# Ptbp3 Regulator of differentiation 1, Cricetulus griseus

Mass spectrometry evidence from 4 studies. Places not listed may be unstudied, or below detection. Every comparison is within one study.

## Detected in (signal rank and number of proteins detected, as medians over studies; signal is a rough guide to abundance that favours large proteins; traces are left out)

CHO-K1 cells	no. 1000 of 4400 (3 studies, 750 to 1400)
CHO-K1GS cells	no. 1200 of 4700 (1 study)
CHO cells	no. 710 of 1100 (1 study)